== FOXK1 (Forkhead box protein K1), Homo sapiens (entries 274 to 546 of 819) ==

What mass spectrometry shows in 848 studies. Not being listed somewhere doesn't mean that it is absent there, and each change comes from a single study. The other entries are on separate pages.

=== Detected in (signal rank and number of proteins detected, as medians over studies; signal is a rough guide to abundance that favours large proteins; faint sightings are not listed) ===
  ARPE-19 cells | #2600 of 6600 (2 studies, 2400 to 2700)
  ACH-3P cells | #1600 of 2600 (1 study)
  HK-2 cells | #2200 of 4600 (2 studies, 1200 to 3100)
  BT-474 cells | #2500 of 6100 (3 studies, 1700 to 2700)
  RC-K8 cells | #2800 of 7800 (1 study)
  EOL-1 cells | #2400 of 5900 (1 study)
  HFFF2 cells | #2600 of 6700 (1 study)
  neuroblastoma cells | #2000 of 3800 (1 study)
  mammary xenograft tumor (Homo sapiens with Mus musculus) | #2900 of 8100 (1 study)
  A375 cells | #2500 of 6000 (12 studies, middle half 1700 to 3000)
  SET-2 cells | #2500 of 5900 (1 study)
  trophectoderm-like cells | #3000 of 8600 (1 study)
  CD3+ T cells | #1800 of 3100 (1 study)
  patient-derived tumoroids | #2600 of 6600 (1 study)
  SK-N-SH cells (Homo sapiens with Severe acute respiratory syndrome coronavirus 2) | #2200 of 4600 (1 study)
  Ramos cells | #2400 of 5500 (4 studies, 1400 to 2700)
  Panc 10.05 cells | #2400 of 5500 (1 study)
  NUGC cells | #1500 of 2200 (1 study)
  Mono-Mac-6 cells | #2500 of 6000 (1 study)
  bronchial epithelial cells | #2400 of 5500 (1 study)
  MO3.13 cells | #1800 of 3200 (1 study)
  CD8+ CAR-T cells | #2600 of 6400 (1 study)
  AsPC-1 cells | #2400 of 5300 (2 studies, 1900 to 2900)
  Caco-2 cells | #2400 of 5200 (5 studies, 890 to 3100)
  patient-derived glioblastoma cells | #2100 of 4100 (1 study)
  SKOV3-IP1 cells | #2600 of 6300 (1 study)
  luminal progenitor cells | #2500 of 5800 (1 study)
  NCI-H929 cells | #3000 of 8500 (1 study)
  MRC-5 cells | #2300 of 4700 (2 studies, 2200 to 2300)
  MDA-MB-468 cells | #2700 of 6700 (3 studies, 2300 to 3300)
  fibroblasts (Homo sapiens with Murine respirovirus) | #2800 of 7300 (1 study)
  brain | #2300 of 4700 (3 studies, 250 to 2500)
  HFF-1 cells | #2400 of 5400 (3 studies, 2100 to 2500)
  LM3 cells | #2400 of 5300 (1 study)
  cultured adipocytes | #2600 of 6000 (1 study)
  coronary artery endothelial cells | #2300 of 4700 (3 studies, 2100 to 2500)
  colorectal adenoma | #2400 of 5200 (2 studies, 1600 to 3200)
  lung | #3100 of 8800 (3 studies, 2000 to 3500)
  H226 cells | #1900 of 3100 (1 study)
  CD4+CCR6+ T cells | #2400 of 5000 (1 study)
  SiHa cells (Homo sapiens with Human papillomavirus type 16) | #2100 of 3900 (1 study)
  lung endothelial cells | #3100 of 8500 (1 study)
  CD8+ T cells | #1700 of 2600 (1 study)
  bronchial epithelial cells (Homo sapiens with Severe acute respiratory syndrome-related coronavirus) | #2500 of 5400 (1 study)
  bronchial epithelial cells (Homo sapiens with Severe acute respiratory syndrome coronavirus 2) | #2500 of 5400 (1 study)
  OCI-Ly1 cells | #3000 of 7900 (1 study)
  lentoid bodies | #3200 of 8700 (1 study)
  143B cells | #2300 of 4500 (1 study)
  melanoma tumor | #1800 of 2700 (1 study)
  kidney endothelial cells | #3100 of 8500 (1 study)
  HEK293 Flp-In cells | #3100 of 8400 (1 study)
  U251 cells | #2500 of 5400 (3 studies, 2000 to 2700)
  iPSC-derived dopaminergic neurons | #3200 of 8800 (1 study)
  LUHMES cells | #2300 of 4700 (2 studies, 2100 to 2600)
  HFF-1 cells (Homo sapiens with Human betaherpesvirus 5) | #2400 of 5100 (1 study)
  HaCaT cells | #2600 of 5800 (5 studies, 1100 to 3600)
  BJ-5ta cells | #2700 of 6400 (1 study)
  SK-MEL-239 cells | #2300 of 4700 (1 study)
  HSC-6 cells | #2000 of 3200 (1 study)
  MOLT-4 cells | #2600 of 5600 (2 studies, 2000 to 3100)
  A549-ACE2 cells (Homo sapiens with Severe acute respiratory syndrome coronavirus 2) | #2600 of 5700 (3 studies, 1400 to 2800)
  HCC1937 cells | #2200 of 4100 (1 study)
  hTERT RPE-1 cells | #3000 of 7800 (2 studies, 2800 to 3300)
  double-positive cells | #2600 of 5800 (1 study)
  spleen | #2000 of 3200 (1 study)
  iPSC-derived myoblasts | #2600 of 5700 (1 study)
  neurons | #2600 of 5800 (1 study)
  endothelial colony forming cells | #3200 of 8300 (1 study)
  pleura | #2600 of 5500 (1 study)
  neural stem cells | #3200 of 8400 (2 studies, 2800 to 3600)
  liver endothelial cells | #3200 of 8400 (1 study)
  RPMI-8226 cells | #2700 of 6200 (2 studies, 1800 to 3600)
  OVCAR-3 cells | #3200 of 8700 (2 studies, 2100 to 4300)
  SNU-387 cells | #2800 of 6300 (2 studies)
  SK-N-BE(2)-C cells | #2400 of 4700 (1 study)
  leukemic stem/progenitor cells | #3100 of 7800 (1 study)
  GAMG cells | #2900 of 7000 (2 studies, 2800 to 3000)
  EGI-1 cells | #2600 of 5800 (1 study)
  metastatic pancreatic ductal adenocarcinoma tumor | #2900 of 7000 (1 study)
  HEL92.1.7 cells | #2700 of 5800 (1 study)
  bone marrow mesenchymal stem cells | #2600 of 5500 (2 studies, 2200 to 2900)
  A549-ACE2 cells | #2600 of 5700 (3 studies, 1400 to 2800)
  pluripotent stem cell-derived neurons | #2200 of 4100 (1 study)
  PC-3 cells | #2700 of 5800 (10 studies, middle half 2300 to 2900)
  DLD-1 cells | #2600 of 5600 (6 studies, 1900 to 3900)
  HaCaT cells (Homo sapiens with Human alphaherpesvirus 1) | #2700 of 5800 (1 study)
  induced neurons | #3100 of 7600 (3 studies, 2200 to 3700)
  oral squamous cell carcinoma | #2400 of 4600 (1 study)
  OKF6/TERT1 cells | #2300 of 4100 (1 study)
  LX-2 cells | #3000 of 7300 (2 studies, 2400 to 3600)
  SW1990 cells | #3000 of 7000 (1 study)
  pancreatic tumor | #3200 of 8200 (2 studies, 2700 to 3700)
  urothelial tumoroids | #2200 of 3800 (1 study)
  Flp-In 293 cells | #3100 of 7700 (1 study)
  SW48 cells | #2100 of 3400 (1 study)
  blood outgrowth endothelial cells | #3200 of 8300 (1 study)
  Huh7 cells | #3100 of 7500 (8 studies, middle half 2400 to 3900)
  dentate gyrus | #2500 of 4900 (1 study)
  U1 cells (Homo sapiens with Human immunodeficiency virus 1) | #2900 of 6400 (1 study)
  pancreatic islets | #2700 of 5800 (2 studies, 2400 to 3000)
  proximal tubular epithelial cells | #2800 of 6400 (1 study)
  imBMEP-A cells | #2100 of 3500 (1 study)
  JHOC-5 cells | #3000 of 6900 (2 studies, 1900 to 4100)
  PNT1A cells | #2600 of 5300 (1 study)
  A549-ACE2 cells (Homo sapiens with Severe acute respiratory syndrome-related coronavirus) | #2700 of 5700 (1 study)
  RS4;11 cells | #2700 of 5800 (1 study)
  skin fibroblasts | #2500 of 5000 (4 studies, 2400 to 2900)
  MFM223 and MDA-MB-231 cells | #3000 of 6900 (1 study)
  HepG2 cells | #3000 of 7000 (16 studies, middle half 2300 to 3700)
  N/TERT keratinocytes | #2500 of 4700 (1 study)
  Huh1 cells | #2800 of 5900 (2 studies, 2500 to 3000)
  A549 cells (Homo sapiens with Human adenovirus C serotype 5) | #2700 of 5600 (1 study)
  fibroblasts | #3000 of 7000 (4 studies, 2700 to 3500)
  U-87 MG cells | #3200 of 7900 (2 studies, 2600 to 3900)
  peripheral blood mononuclear cells | #2800 of 5900 (5 studies, 1500 to 4100)
  MM.1S cells | #2700 of 5600 (6 studies, 2200 to 3600)
  Caki-2 cells | #2100 of 3300 (1 study)
  exocrine pancreas | #2800 of 5800 (2 studies, 2700 to 2800)
  CHLA-266 cells | #1900 of 2700 (1 study)
  CHME3 cells | #2200 of 3800 (1 study)
  adrenal gland | #3000 of 6900 (2 studies, 2500 to 3500)
  NIH:OVCAR-3 cells | #2600 of 4900 (1 study)
  motor cortex | #2000 of 3000 (1 study)
  kidney | #2700 of 5400 (2 studies, 2200 to 3200)
  iPSC-derived endothelial cells | #3000 of 6700 (1 study)
  skull bone marrow | #2400 of 4300 (1 study)
  HUVEC | #3200 of 7500 (4 studies, 2700 to 3400)
  internal thoracic artery endothelial cells | #2000 of 3000 (1 study)
  cardiac endothelial cells | #3400 of 8400 (1 study)
  pancreatic duct-like organoids | #2700 of 5200 (2 studies, 2200 to 3100)
  kidney tubules | #2600 of 5000 (1 study)
  ovarian tumor | #3200 of 7300 (3 studies, 2100 to 4400)
  UT-7 cells | #2800 of 5900 (1 study)
  prefrontal cortex | #3400 of 8500 (1 study)
  MDA-MB-415 cells | #2400 of 4000 (1 study)
  DU145 cells | #2900 of 6200 (2 studies, 2800 to 3100)
  HPAC cells | #2900 of 6100 (1 study)
  head and neck squamous cell carcinoma tumor | #3600 of 9200 (1 study)
  THP-1 macrophages | #2800 of 5600 (4 studies, 2300 to 2900)
  Huh7 cells (Homo sapiens with SARS coronavirus) | #3000 of 6500 (1 study)
  fibroblasts (Homo sapiens with Human betaherpesvirus 5) | #3100 of 6900 (1 study)
  WaGa cells (Homo sapiens with Merkel cell polyomavirus) | #2400 of 4200 (1 study)
  SeAx cells | #2200 of 3500 (1 study)
  ERα-CALUX cells | #2600 of 4700 (1 study)
  ACHN cells | #2200 of 3400 (1 study)
  HFFF-TERT fibroblasts | #3100 of 6900 (2 studies, 2600 to 3600)
  UPMM2 cells | #2100 of 3000 (1 study)
  monocytes | #2400 of 3900 (1 study)
  PeTa cells | #2300 of 3700 (1 study)
  kidney cortex | #3000 of 6200 (1 study)
  Huh7 xenograft tumor (Homo sapiens with Mus musculus) | #2600 of 4400 (1 study)
  osteoblasts | #3300 of 7100 (1 study)
  T24 cells | #2900 of 5700 (3 studies, 1300 to 3500)
  hepatic stellate cells | #3100 of 6400 (1 study)
  AC16 cells (Homo sapiens with Severe acute respiratory syndrome coronavirus 2) | #2600 of 4400 (1 study)
  kidney organoids | #2300 of 3500 (1 study)
  A549 cells (Homo sapiens with Influenza B virus) | #2800 of 5300 (1 study)
  UM-UC-3 cells | #2800 of 5200 (1 study)
  HFFF-TERT fibroblasts (Homo sapiens with Vaccinia virus) | #3300 of 6900 (2 studies, 2700 to 3900)
  prostate cancer organoids | #3300 of 7100 (1 study)
  NCI-H2030 cells | #2900 of 5600 (2 studies, 2900 to 3000)
  T-REx-293 cells | #3700 of 8900 (1 study)
  craniopharyngioma | #2400 of 3600 (1 study)
  bronchoalveolar lavage fluid | #2700 of 4600 (1 study)
  high-grade glioma | #2700 of 4600 (1 study)
  iPSC-derived astrocytes | #3300 of 6900 (3 studies, 2500 to 3900)
  SK-OV-3 cells | #2800 of 4900 (2 studies, 2500 to 3000)
  endothelial cells | #2600 of 4300 (1 study)
  limbal epithelial stem cells | #2600 of 4100 (1 study)
  AGS cells | #2900 of 5300 (3 studies, 2600 to 3300)
  intermediate monocytes | #2600 of 4100 (1 study)
  AC16 cells | #3200 of 6500 (2 studies, 2500 to 4000)
  K029A cells | #3300 of 6600 (1 study)
  SK-MEL-2 cells | #3300 of 6600 (1 study)
  acute myeloid leukemia cells | #2600 of 4300 (1 study)
  BeWo b30 cells | #2600 of 4000 (1 study)
  Purkinje cells | #2400 of 3400 (1 study)
  293T cells (Homo sapiens with Severe acute respiratory syndrome coronavirus 2) | #3500 of 7600 (1 study)
  liver spheroids | #3100 of 5900 (1 study)
  KGN cells | #2700 of 4600 (2 studies, 2300 to 3100)
  SK-HEP-1 cells | #2500 of 3600 (1 study)
  BT40 cells | #2800 of 4600 (1 study)
  liver metastasis | #3400 of 7000 (1 study)
  CaOV3 cells | #2900 of 5000 (1 study)
  enteroids | #3300 of 6300 (1 study)
  AML cells | #3200 of 6000 (3 studies, 2200 to 3900)
  pheochromocytoma cells | #2500 of 3600 (1 study)
  pelvis bone marrow | #3100 of 5500 (1 study)
  293T cells | #3600 of 7600 (1 study)
  embryonic stem cells | #3700 of 8100 (4 studies, 3300 to 4700)
  urothelial tumor cells | #2600 of 3700 (1 study)
  Huh7 cells (Homo sapiens with Severe acute respiratory syndrome coronavirus 2) | #3200 of 5900 (2 studies, 2800 to 3600)
  mesenchymal stem cells | #3500 of 6900 (2 studies, 2800 to 4100)
  iPSC-derived cardioids | #2900 of 4600 (1 study)
  rectal cancer | #2700 of 4000 (1 study)
  stem cell-derived islets | #2900 of 4700 (1 study)
  HFFF2 cells (Homo sapiens with Human betaherpesvirus 5) | #3500 of 6800 (1 study)
  umbilical vein endothelial cells | #3300 of 5900 (3 studies, 1700 to 3400)
  NT2-D1 cells | #3000 of 4800 (1 study)
  monocyte-derived macrophages | #3400 of 6200 (2 studies, 3100 to 3600)
  KURAMOCHI cells | #3100 of 5100 (1 study)
  HFFF-TERT fibroblasts (Homo sapiens with Human betaherpesvirus 5) | #3600 of 7000 (2 studies, 3400 to 3800)
  stem cell-derived cardiomyocyte aggregates | #2700 of 4000 (1 study)
  induced hepatocytes | #3300 of 5900 (1 study)
  thoracic aorta | #3600 of 6800 (1 study)
  dental pulp stem cells | #2900 of 4400 (1 study)
  CD4+ CAR-T cells | #3100 of 5100 (1 study)
  Ewing sarcoma cells | #3800 of 7300 (1 study)
  iPSC-derived midbrain dopaminergic neurons | #3600 of 6800 (2 studies, 3200 to 4000)
  skin-derived mast cells | #2800 of 4100 (1 study)
  HUVEC-CS cells | #3400 of 5900 (1 study)
  cultured breast cell line | #3700 of 6900 (1 study)
  SEM cells | #4100 of 8100 (1 study)
  bone marrow mesenchymal stromal cells | #3500 of 5800 (1 study)
  A1847 cells | #3000 of 4400 (1 study)
  skin | #3300 of 5200 (3 studies, 2400 to 3400)
  HMC3 cells | #4100 of 8100 (2 studies, 2700 to 5500)
  induced pluripotent stem cells | #4100 of 7800 (10 studies, middle half 3800 to 4300)
  synovial fibroblasts | #3600 of 6000 (1 study)
  HFFF-TERT fibroblasts (Homo sapiens with human cytomegalovirus) | #3500 of 5800 (1 study)
  cholangiocytes | #4000 of 7500 (1 study)
  peripheral blood leukemia cells | #3600 of 5600 (3 studies, 1200 to 3700)
  transplanted colon organoids | #3300 of 4700 (1 study)
  retinal pigment epithelium | #4000 of 7100 (1 study)
  iPSC-derived cardiomyocytes | #3800 of 6400 (4 studies, 3400 to 4300)
  cerebral cortex | #3800 of 6100 (2 studies, 3600 to 4000)
  HPNE cells | #3400 of 4900 (1 study)
  intestinal organoid monolayers (Homo sapiens with microbial community) | #3900 of 6300 (1 study)
  fibroblasts (Homo sapiens with human cytomegalovirus) | #4000 of 6600 (1 study)
  TIG-3 cells | #4000 of 6700 (1 study)
  iPSC-derived microglia | #4000 of 6700 (2 studies, 3800 to 4300)
  placenta barrier model | #4100 of 7000 (1 study)
  right atrium | #3600 of 5300 (1 study)
  colon cancer cells | #3900 of 6100 (1 study)
  peripheral blood AML blasts | #3800 of 5500 (1 study)
  A375R cells | #3900 of 5600 (1 study)
  colon goblet cells | #4300 of 6800 (1 study)
  kidney tubulointerstitium | #4300 of 6800 (1 study)
  blastocyst | #4000 of 5800 (1 study)
  skin organoid epidermis | #4500 of 7100 (1 study)
  synovial membrane | #4400 of 7000 (1 study)
  iPSC-derived macrophages | #4500 of 7200 (2 studies, 3300 to 5800)
  jejunal enteroids | #4500 of 6700 (1 study)
  LM2 cells | #4700 of 7400 (1 study)

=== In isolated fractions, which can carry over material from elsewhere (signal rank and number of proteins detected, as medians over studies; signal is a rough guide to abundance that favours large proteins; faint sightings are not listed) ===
  U2OS cells, nucleus | #590 of 3100 (1 study)
  fibroblasts, nucleus | #1000 of 6600 (1 study)
  fibroblasts, nucleus (Homo sapiens with Murine respirovirus) | #1000 of 6600 (1 study)
  HEK293F cells, nucleus | #930 of 5100 (1 study)
  K562 cells, NP-40-soluble fraction | #1400 of 5400 (1 study)
  MDA-MB-231 cells, nucleus | #1400 of 4600 (1 study)
  glioblastoma cells, mitochondria-associated membranes | #2000 of 7500 (1 study)
  IMR-90 cells, soluble fraction | #2100 of 7100 (1 study)
  A549 cells, late endosomes (Homo sapiens with Influenza A virus) | #2100 of 7200 (1 study)

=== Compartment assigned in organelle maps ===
  nucleus | U2OS cells, NCI-H1568 cells, NCI-H1975 cells, NCI-H2009 cells, NCI-H727 cells, liver, SGBS adipocytes, SGBS preadipocytes, THP-1 cells

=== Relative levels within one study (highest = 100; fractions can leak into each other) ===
  HCC1187 cells 100, HCC1569 cells 78, HCC70 cells 72, SK-BR-3 cells 69, down to LCC2 cells 53
  liver sinusoidal endothelial cells 100, Kupffer cells 52, hepatic stellate cells 44, hepatocytes 11
  foreskin fibroblasts 100, embryoid bodies 86, induced pluripotent stem cells 39
  RKO cells 100, HT-29 cells 74, induced pluripotent stem cells 31
  foreskin fibroblasts 100, embryoid bodies 72, embryonic stem cells 52
  Caki-2 cells 100, A-498 cells 91, ACHN cells 87, ECRF24 cells 80, down to Caki-1 cells 43
  THP-1 cells 100, NB4 cells 99, OCI-AML2 cells 84, OCI-AML3 cells 84, down to UT-7 cells 45
  ALL-PO cells 100, HPB-ALL cells 89, MN-60 cells 84, 697 cells 81, down to MOLT-3 cells 42
  KYSE-270 cells 100, TT cells 49, SU.86.86 cells 48, COR-L24 cells 40
  iPSC-derived endothelial cells 100, HUVEC 72, induced pluripotent stem cells 21
  CAL-33 cells 100, SK-N-AS cells 63, HEK293T cells 58, Jurkat cells 44
  U2OS cells 100, HCT116 cells 78, HEK293T cells 66, RPE1 cells 50
  PH5CH hepatocytes 100, SNU-387 cells 84, HuH-1 cells 73, SNU-182 cells 70, down to Huh7 cells 31
  MIA PaCa-2 cells 100, Panc 10.05 cells 59, AsPC-1 cells 47, HPAC cells 43, down to PANC-1 cells 40
  U2OS cells 100, LNCaP cells 60, RKO cells 60, GAMG cells 54, down to HEK293 cells 17
  PH5CH-LTm cells 100, PH5CM-LTb1 cells 97, PH5CH cells 74, SNU-387 cells 62, down to Huh7 cells 23
  ES-2 cells 100, IGROV1 cells 91, JHOC-5 cells 81, A2780 cells 79, down to SK-OV-3 cells 41
  fractions of HEK293T cells: whole 100, microsomes 71, REEP5-positive ER membrane vesicles 30

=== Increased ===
  primary human brain astrocytes cultured from healthy cortical tissue; HIV-1 and SARS-CoV-2 co-infection vs mock: 1.4-fold (n=3)